## Lmtk2 – Lemur tyrosine kinase 2, Rattus norvegicus

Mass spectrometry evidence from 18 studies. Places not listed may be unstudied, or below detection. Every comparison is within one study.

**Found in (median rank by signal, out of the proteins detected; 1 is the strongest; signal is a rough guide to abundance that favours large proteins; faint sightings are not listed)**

- hippocampus | no. 2000 of 8500 (2 studies, 150 to 3800)
- frontal cortex | no. 2100 of 6700 (1 study)
- spinal cord | no. 2500 of 6700 (2 studies, 2400 to 2700)
- kidney | no. 2800 of 6200 (2 studies, 2400 to 3300)
- prostate | no. 2500 of 3900 (1 study)
- heart | no. 3400 of 6400 (3 studies, 2900 to 4300)
- kidney tubules | no. 3400 of 5900 (1 study)
- cardiomyocytes | no. 3700 of 5500 (1 study)
- neurointermediate lobe of pituitary | no. 4800 of 7400 (2 studies, 4300 to 5200)
- INS-1E cells | no. 5700 of 10000 (1 study)

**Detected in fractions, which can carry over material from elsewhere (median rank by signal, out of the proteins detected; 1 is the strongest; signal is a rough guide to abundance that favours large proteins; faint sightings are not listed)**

- frontal cortex, synaptosomes | no. 1600 of 6700 (1 study)
- INS-1E cells, nucleus | no. 2700 of 9300 (1 study)

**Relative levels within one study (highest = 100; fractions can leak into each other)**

- fractions of INS-1E cells: nucleus 100, membranes 34, whole 23, cytoplasm 4

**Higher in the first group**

- membrane-enriched fraction of rat L6 myoblast cell line differentiated into myotubes; 7-day myotubes vs undifferentiated myoblasts: 1.5x (n=3)
- rat alveolar macrophage NR8383 cells; iE-DAP with CDX vs iE-DAP alone: 1.9x (n=4)

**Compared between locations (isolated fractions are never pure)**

- Rattus norvegicus INS-1E cells; cytoplasm vs total lysate: 8.2x lower (n=3)
- Rattus norvegicus INS-1E cells; nucleus vs total lysate: 4x higher (n=3)

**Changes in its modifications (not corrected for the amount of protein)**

- S1035 phosphorylation (D3ZBH5): differentiated rat L6 myotubes; aripiprazole vs untreated: 2.8x lower (n=4)